Mus musculus Interleukin-6 receptor subunit beta (Il6st)

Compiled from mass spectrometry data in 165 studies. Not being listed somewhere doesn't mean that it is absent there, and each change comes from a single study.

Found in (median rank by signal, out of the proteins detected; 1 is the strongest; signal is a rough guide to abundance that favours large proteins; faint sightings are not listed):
- adipose tissue — #300 of 6500 (1 study)
- liver endothelial cells — #480 of 4100 (1 study)
- pulmonary artery smooth muscle cells — #600 of 2200 (1 study)
- urine — #640 of 2000 (1 study)
- cerebrospinal fluid — #740 of 1900 (3 studies, 620 to 940)
- blood serum — #490 of 790 (2 studies, 330 to 640)
- blood plasma — #640 of 1200 (4 studies, 500 to 960)
- fibroblasts — #2100 of 7900 (1 study)
- tenocytes — #1900 of 6200 (1 study)
- NIH-3T3 cells — #1900 of 6200 (4 studies, 1500 to 3800)
- liver sinusoidal endothelial cells — #2100 of 6500 (1 study)
- lymph node fibroblastic reticular cells — #1400 of 2800 (1 study)
- pericytes — #2000 of 5000 (1 study)
- podocytes — #2200 of 5500 (2 studies, 2100 to 2300)
- glomeruli — #3100 of 9700 (1 study)
- sciatic nerve — #2600 of 6700 (4 studies, 1600 to 2900)
- 3T3-L1 adipocytes — #1800 of 3000 (1 study)
- embryonic fibroblasts — #2700 of 6500 (16 studies, middle half 2300 to 3700)
- ML-1 cells — #2800 of 7000 (1 study)
- glomerulus — #2900 of 6300 (3 studies, 2700 to 4100)
- kidney glomerulus — #3400 of 8800 (1 study)
- bone marrow inflammatory monocytes — #3000 of 6700 (1 study)
- lung fibroblasts — #3100 of 7100 (1 study)
- hippocampus — #3100 of 6700 (5 studies, 1800 to 4600)
- pancreatic cancer cells — #3200 of 7100 (1 study)
- mesangial cells — #2300 of 3500 (1 study)
- GT1-7 cells — #2600 of 4200 (1 study)
- lung — #3300 of 6300 (14 studies, middle half 2900 to 3600)
- CLU177 cells — #2700 of 4100 (1 study)
- thoracic aorta — #3900 of 7900 (1 study)
- T-cell blasts — #2900 of 4100 (1 study)
- heart — #3300 of 5500 (3 studies, 3300 to 3700)
- C2C12 cells — #3800 of 7200 (1 study)
- cerebellum — #3600 of 6300 (2 studies, 2700 to 4500)
- microglia — #3800 of 6800 (4 studies, 2800 to 5100)
- dorsal root ganglion — #4100 of 7900 (3 studies, 3000 to 4400)
- Hepa 1-6 cells — #3600 of 6100 (2 studies, 2600 to 4600)
- subcutaneous white adipose tissue — #3600 of 6100 (3 studies, 3600 to 4000)
- aorta — #3200 of 4800 (1 study)
- calvarial osteoblasts — #3300 of 4800 (1 study)
- liver-recruited macrophages — #3200 of 4600 (1 study)
- brain — #4600 of 9400 (3 studies, 4100 to 5300)
- liver — #3900 of 6400 (23 studies, middle half 3100 to 4200)
- astrocytes — #3900 of 6200 (1 study)
- mIMCD3 cells — #3700 of 5400 (1 study)
- MEF cells — #3600 of 5100 (1 study)
- IMG microglial cells — #4600 of 8300 (1 study)
- colon — #4700 of 8700 (2 studies)
- spleen — #4700 of 8500 (4 studies, 1600 to 5600)
- retina — #4500 of 7500 (2 studies, 4400 to 4500)
- subcutaneous adipose tissue — #4800 of 8700 (1 study)
- embryo head — #4500 of 7400 (1 study)
- thymus — #4600 of 8000 (1 study)
- gonadal adipose tissue — #4200 of 6400 (1 study)
- hypothalamus — #4400 of 7100 (2 studies, 4400 to 4500)
- visceral adipose tissue — #4900 of 8700 (1 study)
- jejunum — #4600 of 7600 (2 studies, 2600 to 6700)
- hepatocytes — #4400 of 6600 (3 studies, 2500 to 4800)
- spinal cord stem cell cultures — #4700 of 7700 (1 study)
- pancreas — #4800 of 7900 (1 study)
- CD8+ T cells — #4500 of 6800 (2 studies, 4400 to 4500)
- B16-F10 cells — #4700 of 7400 (1 study)
- gonadal white adipocytes — #4800 of 7600 (1 study)
- stomach — #4800 of 7400 (2 studies, 4700 to 4900)
- forebrain — #5100 of 7600 (1 study)
- brown adipose tissue — #5200 of 7900 (1 study)
- ovary — #5200 of 7900 (1 study)
- striatum — #5500 of 8800 (1 study)
- MIN6 cells — #5400 of 8300 (1 study)
- mammary xenograft tumor (Homo sapiens with Mus musculus) — #5300 of 8100 (1 study)
- testis — #5800 of 9600 (2 studies, 5400 to 6300)
- kidney — #6200 of 11000 (1 study)
- thalamus — #5700 of 8800 (1 study)

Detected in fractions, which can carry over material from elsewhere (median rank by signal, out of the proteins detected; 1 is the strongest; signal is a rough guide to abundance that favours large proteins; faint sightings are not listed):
- M1 myeloid leukemia cells, cell surface — #83 of 800 (1 study)
- B16-F1R2 cells, extracellular vesicles — #170 of 1500 (1 study)
- B16-F1 cells, extracellular vesicles — #180 of 1500 (1 study)
- pancreatic cancer cells, cell surface — #130 of 590 (1 study)
- embryonic fibroblasts, cell surface — #140 of 570 (1 study)
- B16-F10 cells, extracellular vesicles — #260 of 1400 (2 studies, 220 to 300)
- embryonic stem cells, cell surface — #300 of 1000 (1 study)
- E0771 LM2 cells, plasma membrane — #650 of 3300 (1 study)
- primary myoblasts, cytoplasm — #860 of 3800 (1 study)

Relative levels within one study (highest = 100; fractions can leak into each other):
- sciatic nerve 100, dorsal root ganglion 57, dorsal spinal cord 41, paw skin 28
- fractions of 4T1 cells: motile vesicles 100, 2800 g pellet 21, blebbisomes 12, small extracellular vesicles 11, down to large extracellular vesicles 10

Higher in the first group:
- FACS-sorted blood progenitor cells from mice | GATA-2 -77 enhancer mutant vs wild type | 3.3× (n=3)
- C2C12 mouse myoblast cells | Zbed6 knockout vs wild type | 1.6×
- CD8 T cells sorted from lymph nodes of P14 TCR-transgenic mice after in vitro peptide stimulation | PD184352 (2 uM) vs no inhibitor, both GP33-stimulated for 24 h | 5.6× (n=3)
- heart tissue of mice | Barth syndrome model vs wild type, both given solvent | quantified only in Barth model (n=3)
- mouse Hepa1-6 hepatoma cells | 6-AN/Cys@ZIF-8 (24 h) vs untreated | 1.6× (n=4)
- cultured primary mouse mast cells | IL-4 vs untreated | quantified only in IL-4 (n=4)
- cultured primary mouse mast cells | IgE and IL-4 vs untreated | quantified only in IgE + IL-4 (n=4)
- cultured primary mouse mast cells | IL-4 and IL-33 vs untreated | quantified only in IL-4 + IL-33 (n=4)
- cultured primary mouse mast cells | IgE, IL-4 and IL-33 vs untreated | quantified only in IgE + IL-4 + IL-33 (n=4)
- mouse embryonic fibroblast (MEF) cells | osmotic stress (sucrose 450 mosm/L, 24 h) vs control medium, both mock transfected | 2.4× (n=5)
- mouse embryonic fibroblast (MEF) cells | osmotic stress (sucrose 450 mosm/L, 24 h) vs control medium, both Bpgm knockdown | 2.7× (n=5)
- MutuDC dendritic cell line from mouse | bafilomycin A1 vs mock | 56× (n=3)
- pancreas of mice | cerulein-induced acute pancreatitis vs sham | 1.6× (n=6)
- back skin of mice | old vs young | 1.5× (n=4)

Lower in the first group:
- splenic follicular B cells from mice, sorted and activated in culture with anti-IgM and IL-4 for 24 h | Myc knockout vs control | 2.5× (n=3)
- primary CD4+ T cells from mice transduced with an empty vector | CD3/CD28 activation for 24 h vs non-stimulated, empty vector | 2.4× (n=4)
- CD8+ T cells from wild-type mice | CD3/CD28 stimulation for 48 h vs not stimulated, Foxk1 knockout | 5.1× (n=4)
- cerebrospinal fluid of 21.5-month-old APPPS1 mice | BACE1 inhibitor vs control diet, in APPPS1 mice | 4.1× (n=8)
- cultured dorsal root ganglion explants of adult wild-type mice | oxaliplatin (50 uM, 48 h) vs vehicle | 1.6× (n=4)
- mouse embryonic fibroblasts and early iPSC colonies during reprogramming with Yamanaka factors | day 3 vs day 0 of reprogramming, wild-type | 2.6× (n=3)
- mouse embryonic fibroblasts and early iPSC colonies during reprogramming with Yamanaka factors | day 3 vs day 0 of reprogramming, CYLD-deficient | 2.8× (n=3)
- mouse embryonic fibroblasts with wild-type eIF2α (S/S) | 200 nM halofuginone (5 h) vs untreated, in eIF2α S/S cells | 2.2× (n=2)
- mouse embryonic fibroblasts with non-phosphorylatable eIF2α (S51A, A/A) | 200 nM halofuginone (5 h) vs untreated, in eIF2α A/A cells | 2× (n=2)
- mouse embryonic fibroblasts | CLPP siRNA vs non-targeting control siRNA | 1.6× (n=4)
- immortalized adult-derived mouse microglial (IMG) cells | LPS (24 h) vs untreated, in wild type cells | 1.9× (n=3)
- immortalized adult-derived mouse microglial (IMG) cells | LPS (24 h) vs untreated, in Kdm5b knockout cells | 1.7× (n=3)
- kidney of C57BL/6J mice | 4 weeks vs 1 week of age | 3.2× (n=10)
- quiescent primary lung fibroblasts from mice, grown to confluence in culture | 450 mOsm/l medium vs 350 mOsm/l control, both at 37 °C | 1.5× (n=2)
- mouse macrophages in culture | Neisseria OMVs (50 µg/mL, 24 h) vs PBS | 4.3× (n=3)
- mouse MBEC4 brain microvascular endothelial cells | low arginine vs normal arginine medium, both with GCN2iB | 1.9× (n=3)
- allograft tumors of mouse melanoma cells grown in C57BL/6 mice | Ndufs4 knockout vs non-targeting control | 1.9× (n=4)
- CD11b-positive microglia isolated from cerebrum of mice | APP NL-G-F knock-in vs wild type, 12 months old | 1.6× (n=3)
- cultured NG2-positive pericytes from mouse skin | siRNA knockdown vs negative control siRNA | 2.8× (n=3)
- primary hepatocytes isolated from liver of adult male C57BL/6NTac mice and 2D-cultured vs liver of adult male C57BL/6NTac mice | 24 h 2D culture of primary hepatocytes vs whole liver | 1.9× (n=8)

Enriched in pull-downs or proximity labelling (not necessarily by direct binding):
- anti-HA lysosome immunoprecipitates from mouse Neuro-2a neuroblastoma cells | TMEM192-3xHA anti-HA LysoIP vs untagged background, cells without human APOE | 10× (n=3)
- anti-HA lysosome immunoprecipitates from mouse Neuro-2a neuroblastoma cells | TMEM192-3xHA anti-HA LysoIP vs untagged background, cells expressing human APOE3 | 9.4× (n=3)
- anti-HA lysosome immunoprecipitates from mouse Neuro-2a neuroblastoma cells | TMEM192-3xHA anti-HA LysoIP vs untagged background, cells expressing human APOE4 | 43× (n=3)
- anti-CHD1 pull-downs of crosslinked chromatin from mouse prostate adenocarcinoma epithelial cells vs anti-IgG pull-downs of crosslinked chromatin from mouse prostate adenocarcinoma epithelial cells | CHD1 antibody pull-down vs IgG control pull-down | quantified only in CHD1 RIME (n=2)

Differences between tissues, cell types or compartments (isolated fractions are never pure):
- extracellular vesicles from mouse 4T1 breast cancer cells | MoVes vs small EVs | 10× higher (n=3)
- extracellular vesicles from mouse 4T1 breast cancer cells | MoVes vs large EVs | 8.6× higher (n=3)
- Mus musculus | mesangial cells vs endothelial cells | 1.9× higher (n=5)
- Mus musculus | podocytes vs endothelial cells | 1.9× higher (n=5)

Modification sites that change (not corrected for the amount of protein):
- S799 phosphorylation (Q00560): ULK1/ULK2 double knockout mouse embryonic fibroblasts | HBSS starvation (1 h) vs fed DMEM, in ULK1-re-expressing cells | 1.7× lower (n=5)
- S799 phosphorylation (Q00560): ULK1/ULK2 double knockout mouse embryonic fibroblasts | human ULK1 re-expression vs vector control, both starved in HBSS | 11× higher (n=5)
- S837 phosphorylation (Q00560): ULK1/ULK2 double knockout mouse embryonic fibroblasts | HBSS starvation (1 h) vs fed DMEM, in ULK1-re-expressing cells | 1.5× lower (n=5)